# Glycine max Glycosyltransferase (LOC100816809) [A0A0R0EIR6]

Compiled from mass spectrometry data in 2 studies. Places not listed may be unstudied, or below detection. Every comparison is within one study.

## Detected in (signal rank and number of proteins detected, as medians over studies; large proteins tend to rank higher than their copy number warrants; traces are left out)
root [rank 260 of 5500 (1 study)]
leaf [rank 3700 of 7200 (1 study)]

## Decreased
flooding (2 days) vs non-flooded, in mutant line, in roots including hypocotyl of 4-day-old soybean seedlings, flooding-tolerant mutant line: 1000x (n=3)